Zea mays GLN6 – Glutamine synthetase root isozyme 1

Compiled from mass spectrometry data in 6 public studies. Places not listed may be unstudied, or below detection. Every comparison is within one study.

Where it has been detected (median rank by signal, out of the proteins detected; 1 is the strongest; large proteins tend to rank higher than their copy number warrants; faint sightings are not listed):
root (Zea mays with Herbaspirillum seropedicae)	rank 120 of 1000 (1 study)
root	rank 140 of 990 (3 studies, 50 to 180)
leaf	rank 310 of 1200 (1 study)
callus	rank 500 of 1400 (1 study)

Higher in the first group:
callus induced in culture from immature zygotic embryos of maize Tuxpeño VS-535 vs immature zygotic embryos of maize Tuxpeño VS-535 | callus induced from immature embryo (one month) vs immature embryo | quantified only in Callus from immature (n=3)
leaves of popcorn maize seedlings of the osmotic-tolerant inbred line 1824-2 | PEG osmotic stress vs control in tolerant line | 4.1-fold (n=3)
leaves of popcorn maize seedlings of the osmotic-sensitive inbred line 1877-3 | PEG osmotic stress vs control in sensitive line | 2.2-fold (n=3)
roots of maize seedlings (var. Dekalb 7815) grown in CaCl2 solution | Herbaspirillum seropedicae HRC54 inoculation vs uninoculated | 2-fold (n=3)
roots of popcorn inbred line P2 (high nitrogen use efficiency) at V6 stage | low nitrogen (10% N) vs high nitrogen (100% N) | 2-fold (n=3)